== SPBC651.09c – RNA polymerase-associated protein C651.09c, Schizosaccharomyces pombe ==

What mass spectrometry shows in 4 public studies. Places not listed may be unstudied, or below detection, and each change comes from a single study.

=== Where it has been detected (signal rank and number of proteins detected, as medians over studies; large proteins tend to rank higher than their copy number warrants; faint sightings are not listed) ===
- cultured cells; rank 1500 of 3000 (2 studies)

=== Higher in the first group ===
- fission yeast p41-nmt1:slp1 cells grown in EMM | thiamine (3 h, slp1 repression) vs no thiamine (3 h) | 1.8x (n=4)

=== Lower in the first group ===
- Schizosaccharomyces pombe whole-cell lysates | phosphate-free medium for 24 h vs before starvation | 1.3x